== Rpl11, Large ribosomal subunit protein uL5, Mus musculus (entries 1 to 276 of 552) ==

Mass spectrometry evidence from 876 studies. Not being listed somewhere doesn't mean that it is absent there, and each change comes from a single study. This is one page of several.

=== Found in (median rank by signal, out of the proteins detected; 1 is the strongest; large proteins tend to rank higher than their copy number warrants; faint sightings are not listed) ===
- MEF cells — no. 22 of 5100 (1 study)
- pluripotent stem cells — no. 53 of 7000 (1 study)
- neocortex — no. 75 of 5100 (1 study)
- inhibitory forebrain neurons — no. 67 of 3800 (1 study)
- spinal cord macrophages — no. 100 of 8400 (1 study)
- Paneth cells — no. 74 of 4600 (1 study)
- cecal submucosal edema — no. 53 of 2100 (1 study)
- J774A.1 cells — no. 91 of 5900 (1 study)
- lung adenocarcinoma cells — no. 90 of 5500 (1 study)
- Paneth cells (Mus musculus with Salmonella enterica) — no. 82 of 4600 (1 study)
- Hepa 1-6 cells — no. 96 of 6100 (2 studies, 81 to 110)
- Hoxb8 progenitor cells — no. 87 of 4800 (1 study)
- intestinal crypts — no. 78 of 3800 (2 studies, 74 to 83)
- BV-2 cells — no. 100 of 6000 (5 studies, 70 to 210)
- IMG microglial cells — no. 120 of 7700 (2 studies, 79 to 160)
- BMA3.1A7 cells — no. 100 of 5500 (1 study)
- activated T cells — no. 71 of 2300 (1 study)
- immortalized bone marrow-derived macrophages — no. 99 of 4400 (5 studies, 50 to 240)
- CD8+ T cells — no. 120 of 6500 (15 studies, middle half 96 to 200)
- C2C12 cells — no. 120 of 6100 (2 studies, 100 to 130)
- tenocytes — no. 120 of 6200 (1 study)
- γδT17 cells — no. 120 of 6100 (1 study)
- neural progenitor cells — no. 76 of 2400 (3 studies, 57 to 310)
- head — no. 120 of 5800 (1 study)
- 3T3-L1 adipocytes — no. 90 of 3000 (1 study)
- Neuro-2a cells — no. 120 of 5200 (4 studies, 73 to 170)
- peritoneal macrophages — no. 140 of 6800 (1 study)
- leukemia stem cells — no. 140 of 6100 (2 studies, 120 to 150)
- embryonic stem cells — no. 130 of 4900 (26 studies, middle half 90 to 190)
- dorsal root ganglion — no. 170 of 7900 (3 studies, 130 to 1600)
- hematopoietic progenitor cells — no. 160 of 6600 (1 study)
- neuroblastoma tumor — no. 180 of 8200 (2 studies, 72 to 280)
- gastruloids — no. 140 of 5000 (1 study)
- primary myoblasts — no. 150 of 5000 (2 studies, 130 to 160)
- muscle stem cells — no. 160 of 5900 (2 studies, 53 to 270)
- preCFU-E bone marrow progenitors — no. 140 of 4400 (1 study)
- activated B cells — no. 190 of 7800 (2 studies, 150 to 230)
- mIMCD-3 cells — no. 150 of 5100 (2 studies, 100 to 200)
- RAW264.7 cells (Mus musculus with Streptococcus suis) — no. 110 of 2800 (1 study)
- immortalized macrophages — no. 130 of 3400 (2 studies, 52 to 200)
- forebrain excitatory neurons — no. 150 of 4700 (1 study)
- T cells — no. 160 of 5100 (4 studies, 68 to 260)
- blood progenitor cells — no. 200 of 8300 (1 study)
- T-cell blasts — no. 140 of 4100 (1 study)
- calvarial osteoblasts — no. 160 of 4800 (1 study)
- natural killer cells — no. 150 of 4600 (2 studies, 130 to 170)
- embryonic fibroblasts — no. 160 of 4800 (26 studies, middle half 100 to 390)
- CD4+ T cells — no. 180 of 6100 (9 studies, middle half 120 to 290)
- cytotoxic T cells — no. 190 of 6600 (5 studies, 110 to 210)
- bone marrow stromal cells — no. 66 of 800 (1 study)
- pancreas — no. 120 of 2700 (5 studies, 89 to 990)
- GT1-7 cells — no. 140 of 3700 (1 study)
- blastocyst — no. 160 of 4200 (5 studies, 130 to 280)
- LSK hematopoietic stem and progenitor cells — no. 95 of 1500 (1 study)
- paw skin — no. 210 of 6900 (2 studies, 170 to 240)
- spinal cord neural stem cells — no. 180 of 5400 (1 study)
- AML12 cells — no. 160 of 4100 (3 studies, 130 to 300)
- pancreatic cancer cells — no. 210 of 7100 (1 study)
- macrophages — no. 190 of 5500 (2 studies, 93 to 290)
- kidney medullary cells — no. 170 of 4200 (1 study)
- neural stem cells — no. 160 of 3600 (4 studies, 95 to 600)
- NIH-3T3 cells — no. 170 of 4100 (10 studies, middle half 130 to 290)
- thymus — no. 240 of 7800 (3 studies, 180 to 340)
- cultured microglia — no. 220 of 7000 (1 study)
- marginal zone B cells — no. 190 of 4900 (1 study)
- splenic marginal zone B cells — no. 190 of 4900 (1 study)
- bEnd.3 cells — no. 200 of 5300 (2 studies, 150 to 250)
- stomach — no. 240 of 7700 (3 studies, 200 to 2400)
- CT26 cells — no. 130 of 2100 (1 study)
- Ba/F3 cells — no. 190 of 4900 (3 studies, 150 to 210)
- Pfa1 cells — no. 180 of 4100 (1 study)
- alveolar macrophages — no. 180 of 4000 (1 study)
- primary neurons — no. 200 of 5000 (2 studies, 120 to 270)
- intestinal organoids — no. 190 of 4600 (3 studies, 96 to 580)
- intestinal crypt (Paneth cell-enriched) — no. 90 of 1000 (1 study)
- pancreatic epithelial cells — no. 210 of 5400 (1 study)
- intestinal epithelial cells — no. 250 of 7300 (1 study)
- small intestine epithelium — no. 190 of 4200 (2 studies, 88 to 300)
- C2C12 myotubes — no. 180 of 3800 (3 studies, 180 to 280)
- lung tumor-derived cells — no. 130 of 1800 (1 study)
- preMegE bone marrow progenitors — no. 190 of 4200 (1 study)
- RAW264.7 cells — no. 180 of 3800 (6 studies, 77 to 920)
- pancreatic islets — no. 220 of 5500 (7 studies, 89 to 410)
- Hoxb8-derived neutrophils — no. 190 of 3900 (1 study)
- cardiac outflow tract — no. 250 of 6200 (1 study)
- small cell lung cancer cells — no. 240 of 5700 (1 study)
- embryonic cerebral cortex — no. 250 of 6200 (2 studies, 240 to 250)
- posterior presomitic mesoderm — no. 270 of 7400 (1 study)
- lineage-negative bone marrow cells — no. 200 of 4000 (1 study)
- Pfa1 embryonic fibroblasts — no. 140 of 1900 (1 study)
- CLU177 cells — no. 200 of 4100 (1 study)
- LM3 cells — no. 240 of 5800 (1 study)
- B16-F10 cells — no. 280 of 7400 (1 study)
- skin — no. 160 of 2600 (3 studies, 140 to 1300)
- embryo — no. 240 of 5400 (2 studies, 87 to 390)
- somites — no. 280 of 7500 (1 study)
- lens — no. 180 of 3100 (2 studies, 110 to 250)
- hepatoma cells — no. 310 of 8600 (1 study)
- bone marrow — no. 180 of 2600 (5 studies, 150 to 2200)
- cancer-associated fibroblasts — no. 260 of 5500 (1 study)
- bone marrow-derived dendritic cells (Mus musculus with Murine coronavirus) — no. 180 of 2600 (1 study)
- gonadal white adipocytes — no. 300 of 7600 (1 study)
- prostate — no. 190 of 3100 (2 studies, 170 to 210)
- retinal progenitor cells — no. 240 of 4700 (1 study)
- bone marrow pro/pre-B cells — no. 230 of 4200 (1 study)
- anterior presomitic mesoderm — no. 310 of 7500 (1 study)
- bone marrow monocytes — no. 240 of 4100 (1 study)
- splenic red pulp macrophages — no. 300 of 6400 (1 study)
- RIL-175 cells — no. 160 of 1900 (1 study)
- AML cells — no. 280 of 5600 (1 study)
- spermatocytes — no. 320 of 7000 (1 study)
- cortical neurons — no. 270 of 4900 (9 studies, middle half 250 to 610)
- tail tendon — no. 190 of 2300 (1 study)
- induced regulatory T cells — no. 240 of 3800 (1 study)
- bone marrow inflammatory monocytes — no. 320 of 6700 (1 study)
- B cells — no. 310 of 6000 (3 studies, 230 to 550)
- microglia — no. 300 of 5600 (10 studies, middle half 230 to 360)
- fetal liver HSPCs — no. 240 of 3800 (1 study)
- MPC3 cells — no. 200 of 2500 (1 study)
- mast cells — no. 320 of 6600 (1 study)
- astrocytes — no. 330 of 6800 (2 studies, 290 to 380)
- circle of Willis — no. 250 of 4000 (1 study)
- cortico-hippocampal neurons — no. 250 of 3800 (1 study)
- Y1 cells — no. 240 of 3400 (1 study)
- granulosa cells — no. 230 of 3200 (1 study)
- bone marrow-derived macrophages (Mus musculus with Mycobacterium avium) — no. 190 of 2100 (1 study)
- naive CD8+ T cells — no. 280 of 4700 (2 studies, 160 to 410)
- cortical GFP-negative cells — no. 260 of 3900 (2 studies, 240 to 280)
- Hoxb8-derived macrophages — no. 300 of 5100 (2 studies, 140 to 460)
- morula — no. 210 of 2400 (4 studies, 140 to 290)
- pre-B cells — no. 240 of 3000 (2 studies, 180 to 290)
- back skin — no. 260 of 3600 (1 study)
- bone marrow-derived macrophages — no. 260 of 3600 (13 studies, middle half 200 to 540)
- thoracic aorta — no. 400 of 7900 (1 study)
- activated splenocytes — no. 320 of 5000 (1 study)
- reticulocytes — no. 200 of 2000 (1 study)
- spinal cord stem cell cultures — no. 330 of 4900 (1 study)
- kidney glomerulus — no. 440 of 8800 (1 study)
- calvaria — no. 320 of 4600 (1 study)
- hippocampal CA pyramidal cell layer — no. 290 of 3800 (1 study)
- preosteoclasts — no. 350 of 5600 (1 study)
- osteoclasts — no. 280 of 3400 (1 study)
- distal colon — no. 370 of 6000 (1 study)
- mammary tumor cells — no. 250 of 2800 (2 studies, 170 to 330)
- bone marrow-derived dendritic cells — no. 260 of 2900 (2 studies, 190 to 330)
- lymph node fibroblastic reticular cells — no. 250 of 2800 (1 study)
- MutuDC cells — no. 390 of 6400 (1 study)
- EpH4 cells — no. 210 of 1800 (1 study)
- colon crypt stem cells — no. 200 of 1600 (1 study)
- C2C12 myoblasts — no. 210 of 1700 (1 study)
- kidney abscess (Mus musculus with Staphylococcus aureus) — no. 230 of 2100 (1 study)
- round spermatids — no. 400 of 6100 (2 studies, 270 to 530)
- colonic mucus — no. 200 of 1500 (1 study)
- abscess interface (Mus musculus with Staphylococcus aureus) — no. 240 of 2200 (1 study)
- spleen B cells — no. 400 of 5900 (2 studies, 370 to 420)
- proximal colon — no. 400 of 5900 (1 study)
- peritoneal exudate cells — no. 360 of 4700 (1 study)
- monocytic MDSCs — no. 230 of 1900 (1 study)
- lymph node T cells — no. 450 of 7000 (1 study)
- spleen — no. 420 of 6100 (13 studies, middle half 310 to 760)
- N9 microglia — no. 430 of 6300 (1 study)
- forearm bone — no. 440 of 6400 (1 study)
- submandibular gland — no. 340 of 3900 (1 study)
- Th2 cells — no. 470 of 7200 (2 studies, 270 to 670)
- dentate gyrus granule cell layer — no. 340 of 3700 (1 study)
- bone marrow neutrophils — no. 340 of 3700 (4 studies, 280 to 470)
- pelvis — no. 440 of 6100 (1 study)
- spermatogonia — no. 440 of 5900 (2 studies, 240 to 640)
- colon absorptive progenitor cells — no. 230 of 1600 (1 study)
- femur — no. 350 of 3700 (2 studies, 260 to 440)
- fibroblasts — no. 470 of 6400 (2 studies, 230 to 710)
- hematopoietic stem cells — no. 230 of 1500 (3 studies, 94 to 550)
- oocytes — no. 270 of 2000 (7 studies, 75 to 550)
- skin fibroblasts — no. 440 of 5400 (1 study)
- blood myeloid cells — no. 460 of 6000 (1 study)
- ovary — no. 500 of 6900 (2 studies, 280 to 720)
- oocytes and preimplantation embryos — no. 310 of 2600 (1 study)
- hepatocytes — no. 370 of 3600 (6 studies, 130 to 2000)
- brainstem — no. 440 of 5000 (2 studies, 170 to 700)
- podocytes — no. 370 of 3500 (1 study)
- adipose tissue — no. 510 of 6500 (1 study)
- testis — no. 470 of 5500 (8 studies, middle half 350 to 680)
- cornea — no. 200 of 1000 (2 studies, 130 to 280)
- forepaw — no. 380 of 3500 (1 study)
- late 1-cell embryo — no. 470 of 5200 (2 studies, 440 to 510)
- colon secretory progenitor cells — no. 220 of 1100 (1 study)
- pericytes — no. 460 of 5000 (1 study)
- glomerular endothelial cells — no. 420 of 4000 (1 study)
- mesangial cells — no. 390 of 3500 (1 study)
- liver — no. 450 of 4500 (92 studies, middle half 330 to 660)
- pulmonary artery smooth muscle cells — no. 320 of 2200 (1 study)
- sublingual gland — no. 420 of 3900 (1 study)
- brain endothelial cells — no. 410 of 3700 (6 studies, 270 to 860)
- colon — no. 390 of 3300 (12 studies, middle half 330 to 440)
- TtT/GF cells — no. 310 of 2000 (1 study)
- NCU10K cells — no. 420 of 3600 (1 study)
- subcutaneous white adipose tissue — no. 560 of 6100 (3 studies, 430 to 3500)
- primary hepatocytes — no. 500 of 4900 (2 studies, 360 to 640)
- cecum — no. 460 of 4200 (1 study)
- epididymal white adipose tissue — no. 500 of 4800 (5 studies, 270 to 1300)
- neural retina — no. 580 of 6200 (2 studies, 350 to 800)
- ileum — no. 290 of 1600 (3 studies, 110 to 320)
- colon enterocytes — no. 290 of 1500 (1 study)
- glomerulus — no. 480 of 4200 (5 studies, 100 to 740)
- MII oocytes — no. 540 of 5200 (3 studies, 410 to 770)
- reprogrammed hepatocytes — no. 460 of 3800 (1 study)
- kidney tubules — no. 580 of 6100 (2 studies, 460 to 710)
- left ventricle — no. 520 of 4800 (5 studies, 320 to 680)
- lung — no. 530 of 5000 (22 studies, middle half 390 to 1100)
- retina — no. 460 of 3800 (14 studies, middle half 410 to 650)
- cultured hippocampal neurons — no. 500 of 4400 (1 study)
- peritoneal mast cells — no. 520 of 4700 (1 study)
- cone photoreceptors — no. 260 of 1100 (1 study)
- jejunum — no. 520 of 4500 (4 studies, 190 to 820)
- NSC-34 cells — no. 620 of 6300 (1 study)
- Purkinje cells — no. 400 of 2600 (1 study)
- aortic root — no. 390 of 2400 (1 study)
- right ventricle — no. 560 of 4900 (3 studies, 340 to 710)
- left atrium — no. 580 of 5300 (2 studies, 260 to 900)
- colon epithelial cells — no. 570 of 4700 (5 studies, 230 to 1100)
- colon tuft cells — no. 240 of 830 (1 study)
- dentate gyrus — no. 520 of 3800 (2 studies, 330 to 710)
- splenic CD4+ T cells — no. 350 of 1700 (1 study)
- lacrimal gland — no. 330 of 1500 (1 study)
- LLC cells — no. 640 of 5500 (1 study)
- lung tumor — no. 610 of 5000 (2 studies, 300 to 930)
- tendon — no. 530 of 3600 (1 study)
- right atrium — no. 660 of 5500 (2 studies, 280 to 1000)
- MC3T3 cells — no. 200 of 480 (1 study)
- iKras PDAC cells — no. 640 of 5100 (1 study)
- late 2-cell embryo — no. 650 of 5200 (2 studies, 610 to 700)
- CGR8 cells — no. 700 of 6000 (1 study)
- intestine — no. 710 of 6000 (4 studies, 280 to 1300)
- lens fiber cells — no. 440 of 2300 (1 study)
- aorta — no. 550 of 3600 (5 studies, 440 to 810)
- brown adipose tissue — no. 610 of 4300 (11 studies, middle half 370 to 790)
- visceral adipose tissue — no. 740 of 6300 (2 studies, 490 to 990)
- blood basophils — no. 570 of 3700 (1 study)
- gastric epithelial cells — no. 620 of 4400 (1 study)
- B16 cells — no. 700 of 5600 (1 study)
- 8-cell embryo — no. 410 of 1900 (4 studies, 400 to 540)
- hippocampal neurons — no. 820 of 7300 (2 studies, 560 to 1100)
- muscle-tendon junction — no. 560 of 3400 (1 study)
- lung endothelial cells — no. 300 of 900 (1 study)
- nucleus pulposus — no. 640 of 4300 (1 study)
- kidney (Mus musculus with Mouse kidney parvovirus) — no. 450 of 2100 (1 study)
- cornea (Mus musculus with Homo sapiens) — no. 280 of 830 (1 study)
- periodontal ligament — no. 220 of 500 (1 study)
- cortical astrocytes — no. 800 of 6500 (1 study)
- superior mesenteric artery — no. 490 of 2400 (1 study)
- ileum (Mus musculus with Schistosoma mansoni) — no. 330 of 1100 (1 study)
- quadriceps muscle — no. 560 of 3100 (3 studies, 400 to 780)
- saliva — no. 530 of 2700 (1 study)
- intestinal juice — no. 190 of 360 (1 study)
- Hoxb8-FL cells — no. 520 of 2600 (1 study)
- cortical cultures (Mus musculus with Human alphaherpesvirus 1) — no. 660 of 4100 (1 study)
- sciatic nerve — no. 820 of 6400 (5 studies, 550 to 990)
- frontal cortex — no. 760 of 5400 (2 studies, 640 to 890)
- muscle satellite cells — no. 540 of 2700 (1 study)
- tibialis anterior muscle — no. 470 of 2000 (3 studies, 360 to 1200)
- subcutaneous adipose tissue — no. 830 of 6200 (2 studies, 540 to 1100)
- kidney — no. 740 of 4800 (24 studies, middle half 560 to 940)
- cerebellum — no. 650 of 3600 (11 studies, middle half 550 to 710)
- cortical cultures — no. 560 of 2700 (2 studies, 510 to 620)
- metaphase II oocytes — no. 440 of 1600 (1 study)
- forebrain — no. 750 of 4700 (2 studies, 660 to 850)
- soleus muscle — no. 760 of 4200 (7 studies, 540 to 1700)
- cardiomyocytes — no. 730 of 3900 (2 studies, 650 to 820)
- skeletal muscle fibers — no. 480 of 1700 (2 studies, 350 to 600)
- gastrocnemius muscle — no. 690 of 3400 (5 studies, 490 to 790)
- skeletal muscle — no. 680 of 3300 (13 studies, middle half 500 to 860)
- suprachiasmatic nucleus — no. 460 of 1500 (1 study)
- heart left ventricle — no. 600 of 2500 (8 studies, middle half 390 to 860)
- germinal vesicle oocytes — no. 740 of 3800 (2 studies, 360 to 1100)
- cardiac endothelial cells — no. 560 of 2100 (1 study)
- heart endothelial cells — no. 350 of 820 (1 study)